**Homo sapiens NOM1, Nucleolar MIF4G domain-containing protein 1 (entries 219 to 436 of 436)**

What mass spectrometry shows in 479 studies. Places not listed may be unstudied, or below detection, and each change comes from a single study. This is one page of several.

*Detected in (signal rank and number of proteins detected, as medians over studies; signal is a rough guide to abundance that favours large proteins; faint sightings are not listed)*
* A549 cells [#4100 of 7400 (15 studies, middle half 3600 to 4300)]
* A2780 cells [#4200 of 7600 (2 studies, 4100 to 4200)]
* induced hepatocytes [#3700 of 5900 (1 study)]
* OCI-AML5 cells [#3700 of 5900 (1 study)]
* iPSC-derived cardiomyocytes [#5100 of 11000 (1 study)]
* D283 Med cells [#4700 of 9600 (1 study)]
* fibroblasts (Homo sapiens with Murine respirovirus) [#4200 of 7300 (1 study)]
* SK-MEL-28 cells [#5100 of 11000 (1 study)]
* dermal fibroblasts [#3800 of 5900 (1 study)]
* LS174T cells [#3800 of 6000 (1 study)]
* CD4+ CAR-T cells [#3500 of 5100 (1 study)]
* DLD-1 cells [#4800 of 9300 (2 studies, 4700 to 4900)]
* bone marrow plasma cells [#3900 of 5900 (1 study)]
* LPS141 cells [#4100 of 6600 (1 study)]
* EGI-1 cells [#3800 of 5800 (1 study)]
* dermal microvascular endothelial cells [#4100 of 6700 (2 studies, 4000 to 4300)]
* PC-3 cells [#4400 of 7500 (4 studies, 3300 to 5300)]
* mesenchymal stem cells [#4200 of 6900 (2 studies, 4100 to 4200)]
* H441 cells [#4400 of 7700 (2 studies, 4200 to 4700)]
* HUVEC-CS cells [#3900 of 5900 (1 study)]
* cancer-associated fibroblasts [#4200 of 6700 (2 studies, 3800 to 4600)]
* SW1463 cells [#4800 of 8600 (1 study)]
* fibroblasts (Homo sapiens with Human betaherpesvirus 5) [#4300 of 6900 (1 study)]
* ARPE-19 cells [#4700 of 8300 (1 study)]
* THP-1 macrophages (Homo sapiens with Vaccinia virus) [#4400 of 7200 (1 study)]
* NB1 cells [#4800 of 8300 (2 studies, 4000 to 5700)]
* liver sinusoidal endothelial cells [#4400 of 6800 (1 study)]
* giant cell tumor of bone cells [#4400 of 7000 (1 study)]
* liver [#4600 of 7500 (2 studies, 4000 to 5200)]
* COR-L24 cells [#4900 of 8500 (1 study)]
* BJ-5ta cells [#4300 of 6400 (1 study)]
* VL-17A cells [#4200 of 6100 (1 study)]
* osteosarcoma cells [#4500 of 7100 (1 study)]
* umbilical vein endothelial cells [#4400 of 6700 (1 study)]
* ovarian clear cell carcinoma cells [#4200 of 6100 (1 study)]
* RCC4 cells [#4300 of 6300 (1 study)]
* LS1034 cells [#4900 of 7900 (1 study)]
* IMR-90 cells [#4800 of 7500 (1 study)]
* HFFF2 cells (Homo sapiens with Human betaherpesvirus 5) [#4600 of 6800 (1 study)]
* HFFF-TERT fibroblasts (Homo sapiens with human cytomegalovirus) [#4800 of 7300 (1 study)]
* valve interstitial cells [#4900 of 7600 (1 study)]
* metastatic pancreatic ductal adenocarcinoma tumor [#4700 of 7000 (1 study)]
* iPSC-derived endothelial cells [#4600 of 6700 (1 study)]
* A549-hACE2 cells (Homo sapiens with Severe acute respiratory syndrome coronavirus 2) [#4600 of 6700 (1 study)]
* MelJuSo cells [#4600 of 6700 (1 study)]
* LNCaP cells [#5300 of 8800 (1 study)]
* U2OS cells [#5000 of 7600 (5 studies, 3200 to 6200)]
* LNCaP AI cells [#4700 of 6700 (1 study)]
* Ewing sarcoma cells [#4900 of 7300 (1 study)]
* iPSC-derived macrophages [#5500 of 9100 (1 study)]
* retinal pigment epithelium [#4900 of 7100 (1 study)]
* cholangiocytes [#5100 of 7500 (1 study)]
* endothelial colony forming cells [#5400 of 8300 (1 study)]
* melanoma [#5100 of 7400 (2 studies, 5000 to 5200)]
* leukemic stem/progenitor cells [#5400 of 7800 (1 study)]
* NCI-H660 cells [#6000 of 9500 (1 study)]
* aortic endothelial cells [#5800 of 8600 (1 study)]
* mobilized peripheral blood CD34+ cells [#5800 of 8300 (1 study)]
* kidney endothelial cells [#5900 of 8500 (1 study)]
* lung [#6300 of 9800 (2 studies, 6000 to 6700)]
* lung endothelial cells [#5900 of 8500 (1 study)]
* brain endothelial cells [#5900 of 8500 (1 study)]

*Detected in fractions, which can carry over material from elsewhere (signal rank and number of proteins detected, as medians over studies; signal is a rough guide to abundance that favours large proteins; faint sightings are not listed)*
* Huh7 cells, nucleus [#270 of 4200 (1 study)]
* HEK293 cells, polysome fractions 11-20 [#300 of 2300 (1 study)]
* HCT116 cells, nucleoli [#280 of 970 (1 study)]
* RPE1 cells, chromatin [#660 of 4600 (1 study)]
* H1299 cells, nuclear inclusions [#760 of 3300 (1 study)]
* HCT116 cells, nucleus [#680 of 2300 (1 study)]
* HEK293T cells, microsomes [#1100 of 6400 (1 study)]
* HAP1 cells, nucleus [#710 of 2400 (1 study)]
* HEK293 cells, polysome fractions 9-10 [#830 of 2900 (1 study)]
* AMO-1 cells, cell surface [#930 of 3300 (2 studies, 900 to 960)]
* HEK293 cells, chromatin [#1200 of 4500 (1 study)]
* fibroblasts, nucleus (Homo sapiens with Murine respirovirus) [#2000 of 6600 (1 study)]

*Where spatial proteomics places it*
* nucleus [U2OS cells, NCI-H1975 cells, NCI-H2009 cells, NCI-H727 cells, Flp-In 293 cells, iNeurons]
* nucleolus [HEK293 cells, THP-1 cells, HCT116 cells]

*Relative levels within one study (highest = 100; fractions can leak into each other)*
* HCC1569 cells 100, BT-549 cells 96, HCC1954 cells 92, LCC2 cells 74, down to HCC1187 cells 56
* BT-20 cells 100, CAL-51 cells 85, SUM149PT cells 75, MCF7 cells 66, down to T47D cells 44
* induced pluripotent stem cells 100, embryoid bodies 69, foreskin fibroblasts 55
* RKO cells 100, induced pluripotent stem cells 50, HT-29 cells 43
* PLB-985 cells 100, PL-21 cells 88, NB4 cells 83, THP-1 cells 75, down to SET-2 cells 24
* SK-MEL-3 cells 100, G-361 cells 95, SK-MEL-1 cells 72, RPMI-7951 cells 57, down to SH-4 cells 44
* KYSE-270 cells 100, SU.86.86 cells 91, TT cells 53, COR-L24 cells 24
* induced pluripotent stem cells 100, iPSC-derived endothelial cells 21, HUVEC 18
* HCT116 cells 100, HEK293T cells 87, RPE1 cells 38, U2OS cells 30
* Jurkat cells 100, SK-MEL-2 cells 89, NCI-H1975 cells 69, NCI-H2030 cells 68, down to SK-MEL-147 cells 44
* MIA PaCa-2 cells 100, PANC-1 cells 90, HPAC cells 79, AsPC-1 cells 69, down to Panc 10.05 cells 27
* PH5CH-LTm cells 100, PH5CM-LTb1 cells 88, HuH-1 cells 68, Huh-6 cells 62, down to HLF cells 23
* fractions of HEK293T cells: microsomes 100, REEP5-positive ER membrane vesicles 50, whole 37
* fractions of HEK293T cells: microsomes 100, whole 22, SEC61b-positive ER membrane vesicles 21

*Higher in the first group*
* human 22Rv1 prostate cancer cells vs human RWPE-1 benign prostate epithelial cells | 22Rv1 prostate cancer cells vs benign RWPE-1 cells, both in MEM | 2.8x (n=3)
* human A375 melanoma cells | CR-1-31-B (10 nM, 36 h) vs DMSO | 1.7x (n=4)
* BRAF-inhibitor-resistant human A375R melanoma cells selected with PLX4032 | CR-1-31-B (10 nM, 36 h) vs DMSO | 1.7x (n=4)
* primary B cells isolated from human peripheral blood and cultured | EBV infection (2 days) vs uninfected | 1.8x (n=3)
* primary B cells isolated from human peripheral blood and cultured | EBV infection (4 days) vs uninfected | 1.6x (n=3)
* microdissected parenchymal regions of pancreas from pancreatic ductal adenocarcinoma patients | neoplastic parenchyma vs histologically healthy acinar parenchyma | 5.8x (n=9)
* laser-microdissected epithelial cells from human fallopian tube lesions and high-grade serous carcinoma | invasive carcinoma vs FOXJ1-negative epithelium | 2.5x (n=6)
* crude chromatin fraction of human HEK293 cells | heat shock vs control | 2.9x (n=3)
* crude chromatin fraction of human HEK293 cells | heat shock followed by recovery vs control | 2.7x (n=3)
* human induced pluripotent stem cells 201B7 vs human dermal fibroblasts HDF1388 in culture | iPSC 201B7 vs parental dermal fibroblasts | 2.6x (n=3)
* human Ff-I01 iPSCs differentiated into hepatocyte-like cells in 2D culture | day 7 of differentiation vs day 0 iPSCs | 1.7x (n=3)
* early-stage non-small cell lung cancer tumours | squamous cell carcinoma vs adenocarcinoma | 1.3x (n=32)
* IL-2 expanded human MAIT cells isolated from blood and cultured | stimulation (anti-CD3/CD28, IL-12, IL-18, 18 h) vs IL-2 only | 1.7x (n=4)
* human PC3 prostate cancer cells vs human RWPE-1 benign prostate epithelial cells | PC3 prostate cancer cells vs benign RWPE-1 cells, both in MEM | 1.7x (n=3)
* human induced pluripotent stem cell-derived retinal pigment epithelium monolayers | 12 h after enzymatic dissociation vs undissociated monolayer | 1.5x (n=3)
* human induced pluripotent stem cell-derived retinal pigment epithelium monolayers | 48 h after enzymatic dissociation vs undissociated monolayer | 1.5x (n=3)
* in vitro stimulated primary human T cells | chronic vs acute stimulation at day 6 | 2.3x (n=3)

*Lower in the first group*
* human 1BR3-hTERT immortalized fibroblasts | 6 Gy irradiation (48 h) vs untreated, in PBRM1 knockout cells | 1.4x (n=2)
* human A549 cells | PR8 virus with NS1 F103/M106 infection vs mock | 1.7x (n=6)
* human A549 lung adenocarcinoma cells pre-treated with interferon alpha | RTCB knockout vs non-targeting control, both pre-treated with interferon alpha | 1.5x (n=4)
* adrenal gland tissue from children | adrenocortical tumour vs normal adrenal tissue | 1.8x (n=32)
* 10-week cortical organoids differentiated from human induced pluripotent stem cells vs human induced pluripotent stem cells (UCLiOO017-A-1 line) | cortical organoids (IDMA medium) vs undifferentiated iPSCs | quantified only in iPSC (n=3)
* cultured human cells | FBL knockdown vs scrambled control, 48 h | 1.4x (n=3)
* cultured human cells | FBL knockdown vs scrambled control, 96 h | 1.5x (n=3)
* human neural stem cells differentiated in culture for 14 days vs human neural stem cells in culture | 14 days of differentiation (PBS) vs undifferentiated | quantified only in undifferentiated (n=3)
* human DU145 prostate cancer cells | menadione vs untreated | 1.6x (n=4)
* embryoid bodies differentiated from human hi12 iPSCs vs human hi12 induced pluripotent stem cells | embryoid bodies vs iPSCs | 1.5x (n=3)
* embryoid bodies differentiated from human H9 embryonic stem cells vs human H9 embryonic stem cells | embryoid body differentiation vs undifferentiated stem cells | 1.4x (n=3)
* embryoid bodies differentiated from human HS980 embryonic stem cells vs human HS980 embryonic stem cells | embryoid body differentiation vs undifferentiated stem cells | 1.5x (n=3)
* human GSC456 glioblastoma stem cells | YRDC knockdown vs control knockdown, both in high threonine medium | 1.6x (n=4)
* human HCC827 lung adenocarcinoma cells | gefitinib-resistant HCC827/GR vs parental HCC827 | 1.9x (n=3)
* human HEK293T cells | chronic heat stress 39 °C for 4 days vs 37 °C, Hsp90β knockout | 1.5x (n=3)
* human HEK293T cells | cysteine-free medium vs complete medium (24 h) | 2x (n=4)
* human HEK293T cells | MLN4924 vs DMSO in cysteine-free medium | 1.7x (n=4)
* human HT-1080 fibrosarcoma cells | miR-940 overexpression vs control pre-miR transfection | 1.6x (n=4)
* human imBMEP-A immortalized bone marrow erythroid progenitor cells | day 7 vs day 0 of differentiation | 8.2x (n=8)
* proliferative early-passage human IMR90 lung fibroblasts | Inflachromene (5 days) vs untreated | 1.7x (n=3)
* proliferative early-passage human IMR90 lung fibroblasts | DMAG-17 (3 days) vs untreated | 1.6x (n=3)
* proliferative early-passage human IMR90 lung fibroblasts | serum starvation (0.01% FBS, 1 day) vs complete medium | 1.7x (n=3)
* induced hepatocytes differentiated from human iPSCs in culture vs human induced pluripotent stem cells | induced hepatocytes vs iPSCs, both control | 4.3x (n=5)
* human hiPSC-derived Ngn2-induced neurons vs human hiPSCs | Ngn2-induced neurons (18 days) vs hiPSCs | 2.4x (n=2)
* H9 human embryonic stem cells differentiating into induced neurons by NGN2 induction | day 6 vs day 0 of neuronal differentiation | 1.5x (n=2)
* H9 human embryonic stem cells differentiating into induced neurons by NGN2 induction | day 8 vs day 0 of neuronal differentiation | 3.2x (n=2)
* H9 human embryonic stem cells differentiating into induced neurons by NGN2 induction | day 10 vs day 0 of neuronal differentiation | 3.3x (n=2)
* H9 human embryonic stem cells differentiating into induced neurons by NGN2 induction | day 12 vs day 0 of neuronal differentiation | 2.6x (n=2)
* human iPSC-derived cells carrying doxycycline-inducible NGN2, cultured feeder-free | day 7 of neuronal induction vs undifferentiated iPSCs | 4.3x (n=3)
* human iPSC-derived cells carrying doxycycline-inducible NGN2, cultured feeder-free | day 14 of neuronal induction vs undifferentiated iPSCs | 3.3x (n=3)
* human iPSC-derived endothelial cells vs human induced pluripotent stem cells | iPSC-derived endothelial cells (day 21) vs undifferentiated iPSCs | 3.3x (n=3)
* human induced pluripotent stem cells differentiated into keratinocytes in culture | day 17 of differentiation vs day 0 | 3.3x (n=5)
* human KOLF2.1J iPSCs differentiated into neurons in culture | day 3 of neuronal differentiation vs undifferentiated iPSCs | 1.8x (n=5)
* human KOLF2.1J iPSCs differentiated into neurons in culture | day 7 of neuronal differentiation vs undifferentiated iPSCs | 2x (n=5)
* human KOLF2.1J iPSCs differentiated into neurons in culture | day 10 of neuronal differentiation vs undifferentiated iPSCs | 2.8x (n=5)
* human KOLF2.1J iPSCs differentiated into neurons in culture | day 14 of neuronal differentiation vs undifferentiated iPSCs | 3.5x (n=5); this study has 2 more such comparisons
* human Ff-I01 iPSCs differentiated into hepatocyte-like cells in 2D culture | day 17 of differentiation vs day 0 iPSCs | 1.5x (n=2)
* human Ff-I01 iPSCs differentiated into hepatocyte-like cells in 2D culture | day 21 of differentiation vs day 0 iPSCs | 1.7x (n=3)
* human jejunal enteroids derived from adult stem cells | apical-out suspension culture vs Matrigel culture, both in differentiation medium for 6 days | 2.7x (n=4)
* NP-40-soluble proteins of human K562 cells | heat shock (0 h recovery) vs mock shock | 3.1x (n=3)
* NP-40-soluble proteins of human K562 cells | heat shock (1 h recovery) vs mock shock | 2.4x (n=3)
* NP-40-soluble proteins of human K562 cells | heat shock (2 h recovery) vs mock shock | 2.9x (n=3)
* NP-40-soluble proteins of human K562 cells | heat shock (3 h recovery) vs mock shock | 2.4x (n=3)
* lysosomes isolated by Lyso-IP from human K562 CRISPRi cells (total lysosomal extract) | ATP6V1E1 knockdown vs non-targeting control | 2.1x (n=3)
* immortalized human KM155C25 skeletal muscle satellite cells | differentiation day 3 (72 h) vs proliferating myoblasts (day -1) | 1.3x (n=3)
* immortalized human KM155C25 skeletal muscle satellite cells | differentiation day 4 (96 h) vs proliferating myoblasts (day -1) | 1.4x (n=3)
* human LNCaP cells grown in charcoal-stripped serum medium | 10 nM R1881 vs ethanol vehicle | 2.1x (n=3)
* human LUHMES cells differentiated towards neurons in culture | day 15 of differentiation vs day 0, wild type | 4.9x (n=3)
* human MCF10A cells | TGF-β1 (10 days) vs untreated | 1.4x (n=2)
* human MCF7 breast cancer cells | long-term estrogen-deprived (LTED) vs parental, both serum-starved and unstimulated | 3.5x (n=3)
* human MCF7 breast cancer cells | long-term estrogen-deprived (LTED) cells in their own estrogen-free medium vs parental cells in normal medium | 3x (n=3)
* human MCF7 breast cancer cells | long-term estrogen deprivation vs parental regular medium | 2.7x (n=3)
* human MDA-MB-231 breast cancer cells | palbociclib (7 days) vs DMSO, in serum-containing medium | 3x (n=2)
* human MDA-MB-231 breast cancer cells | palbociclib (7 days) vs DMSO, serum-free medium for the last 24 h | 2.5x (n=3)
* human MDA-MB-231 breast cancer cells | actinomycin D (18 h) vs untreated | 2.1x (n=5)
* human MDA-MB-231 breast cancer cells | BMH-21 (18 h) vs untreated | 1.6x (n=5)
* human high-grade serous ovarian cancer cells | BCL2 inhibitor (72 h) vs DMSO | 2.6x (n=3)
* human PaTu-8902 pancreatic cancer cells | 5 uM brequinar (24 h) vs DMSO | 1.6x (n=3)
* human PaTu-8902 pancreatic cancer cells | 500 nM brequinar (7 days) vs DMSO | 2.2x (n=3)
* human PaTu-8902 pancreatic cancer cells | 5 uM brequinar (7 days) vs DMSO | 3.8x (n=3)
* human PaTu-8988T pancreatic cancer cells | 5 uM brequinar (24 h) vs DMSO | 1.7x (n=3)
* human RWPE-1 benign prostate epithelial cells | KSFM vs MEM culture medium in RWPE-1 cells | 1.7x (n=3)
* human SH-SY5Y neuroblastoma cells | differentiated vs undifferentiated, wild type | 2.6x (n=3)
* human SH-SY5Y neuroblastoma cells | FT671 vs DMSO, undifferentiated | 2.6x (n=3)
* human SH-SY5Y neuroblastoma cells | differentiation for 10 days vs undifferentiated, wild type | 1.6x (n=3)
* human THP-1 cells | Semliki Forest virus infection vs mock | 1.5x (n=4)
* PMA-differentiated human THP-1 macrophages vs human THP-1 cells | PMA-differentiated M0 macrophages vs undifferentiated THP-1 monocytes | 2.3x (n=3)
* human U937 promonocytic cells | DON vs untreated | 1.4x (n=3)
* human U937 promonocytic cells | DON plus prostratin vs untreated | 1.4x (n=3)

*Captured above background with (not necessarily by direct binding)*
* anti-p62 immunoprecipitates from human A549 cells vs IgG control immunoprecipitates from human A549 cells | p62 pull-down vs IgG control, untreated cells | 3.5x (n=4)
* anti-EZH2 pull-downs from human DIPG007 diffuse midline glioma cells vs anti-IgG control pull-downs from human DIPG007 diffuse midline glioma cells | EZH2 pull-down vs IgG control | 460x (n=3)
* tagged-bait pull-downs from human Flp-In T-REx 293 cells | ADAR1 p110 wild-type bait vs GFP control bait, no interferon | quantified only in p110 WT untreated (n=3)
* tagged-bait pull-downs from human Flp-In T-REx 293 cells | ADAR1 p150 wild-type bait vs GFP control bait, no interferon | quantified only in p150 WT untreated (n=2)
* anti-DDX5 immunoprecipitates from human HCT116 cells | DDX5 IP vs IgG IP, mock-infected | quantified only in Mock DDX5 (n=2)
* anti-DDX5 immunoprecipitates from human HCT116 cells | DDX5 IP vs IgG IP, SINV-infected | quantified only in SINV DDX5 (n=3)
* anti-HA immunoprecipitates from human HEK293 cells stably expressing GFP or HA-tagged mouse iRhom2 | wild-type iRhom2-3xHA pull-down vs GFP control | 3.7x (n=3)
* anti-FLAG pull-downs from human Flp-In T-REx HEK293 cells inducibly expressing V5-FLAG-tagged GCase or empty vector | wild-type GCase pull-down vs empty vector control | 3.4x (n=2)
* human HEK293T cells, nucleus proximity-labeling samples | BmTyr with Cu labeling vs untransfected | quantified only in BmTyr Cu (n=3)
* human 293T cells | organic solvent extraction followed by Ti4+-IMAC capture vs total cell lysate | 36x (n=3)
* human 293T cells | organic solvent extraction of cross-linked nucleic acid-protein complexes vs total cell lysate | 6.8x (n=3)
* immunoprecipitates from human HEK293T cells | GFP-SPP anti-GFP pull-down vs GFP alone anti-GFP pull-down | quantified only in anti-GFP, GFP-SPP (n=3)
* anti-FLAG pull-downs from nuclear extract of human induced pluripotent stem cells | MBD3-3xFLAG pull-down vs untagged control pull-down | quantified only in MBD3-FLAG (n=3)
* His6-tagged bait pull-downs on m-IMAC columns from human MCF-7 cell lysate | His6-Max pull-down vs His6-GFP control pull-down | 2.9x (n=3, technical repeats)
* anti-IgG, anti-CXXC1 and anti-SETD1 immunoprecipitations from human multiple myeloma cells | CXXC1 pull-down vs IgG control | quantified only in CXXC1 IP (n=4)
* streptavidin pull-downs of biotinylated proteins from human RPE1 cells stably expressing mCherry-p62 | miniTurbo-mCherry-p62 proximity labelling vs mCherry-p62 without miniTurbo | 2.5x (n=4)
* nucleic acid affinity pull-downs from lysates of human THP-1 cells | poly(I:C) vs poly(C) | 2.5x (n=4)

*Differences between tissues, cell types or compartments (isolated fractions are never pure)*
* Homo sapiens CD4+ T cells | nucleus vs cytosol, resting cells | 4.2x higher (n=3)
* Homo sapiens | fibroblasts vs iPSCs | 1.8x lower (n=3)
* Homo sapiens | foreskin fibroblasts vs HS980 embryonic stem cells | 1.3x lower (n=3)
* Homo sapiens | HCT116 vs HCT15 cells, both with BSA vehicle | 1.6x higher (n=6)
* Homo sapiens HEK293F cells | nuclear fraction vs cytoplasmic fraction | quantified only in nucleus input (n=4)
* human HEK293T cells expressing cleavable epitope-tagged REEP5 | microsomes vs cell lysate | 2.6x higher (n=3)
* human HEK293T cells expressing cleavable epitope-tagged SEC61b | microsomes vs cell lysate | 4.4x higher (n=3)
* Homo sapiens | HLE cells vs PH5CH hepatocytes | 2.1x lower (n=3)
* Homo sapiens | HUVECs vs iPSCs | 3.8x lower (n=3)
* Homo sapiens | RKO cells vs iPSCs | 2x higher (n=3)

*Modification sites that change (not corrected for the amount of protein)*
* S135 phosphorylation (Q5C9Z4): human DLD-1 cells | 10% serum (10 min) vs untreated | 5.6x lower (n=4)
* S135 phosphorylation (Q5C9Z4): human HaCaT cells | 10% serum (10 min) vs untreated | 5.6x lower (n=4)
* S135 phosphorylation (Q5C9Z4): human HepG2 cells | 10% serum (10 min) vs untreated | 2.3x lower (n=4)
* S135 phosphorylation (Q5C9Z4): human MIA PaCa-2 cells | 10% serum (10 min) vs untreated | 3x lower (n=4)
* S139 phosphorylation (Q5C9Z4): human pluripotent stem cells differentiating into cerebral organoids | 4 days vs 0 min of differentiation | 1.4x lower (n=4)
* S139 phosphorylation (Q5C9Z4): human pluripotent stem cells differentiating into cerebral organoids | 8 days vs 0 min of differentiation | 1.6x lower (n=4)
* S280 and/or T287 phosphorylation (Q5C9Z4): human retinal pigment epithelial cells | okadaic acid vs untreated | 1.5x lower (n=3)
* S280 and/or T287 phosphorylation (Q5C9Z4): human SW-480 colorectal adenocarcinoma cells | LB-100 (4 µM, 12 h) vs untreated | 2.1x lower (n=4)
* S317 and/or S320 and/or S321 phosphorylation (Q5C9Z4): human retinal pigment epithelial cells | okadaic acid vs untreated | 1.4x lower (n=3)
* S317 and/or S320 and/or S321 phosphorylation (Q5C9Z4): human SW-480 colorectal adenocarcinoma cells | LB-100 (4 µM, 12 h) vs untreated | 2.1x lower (n=4)
* S330 phosphorylation (Q5C9Z4): human PANC-1 pancreatic carcinoma cells | vvDD-IL2 vaccinia virus infection vs mock | 1.5x lower (n=4)
* S334 phosphorylation (Q5C9Z4): human pancreatic ductal adenocarcinoma cells | copanlisib (24 h) vs vehicle control (24 h) | 2.1x lower (n=3)
* S334 phosphorylation (Q5C9Z4): human pancreatic ductal adenocarcinoma cells | copanlisib plus subasumstat (24 h) vs vehicle control (24 h) | 2.2x lower (n=3)
* S589 phosphorylation (Q5C9Z4): human pancreatic ductal adenocarcinoma cells | copanlisib (24 h) vs vehicle control (24 h) | 2.1x higher (n=3)
* S589 phosphorylation (Q5C9Z4): human pancreatic ductal adenocarcinoma cells | copanlisib plus subasumstat (24 h) vs vehicle control (24 h) | 1.9x higher (n=3)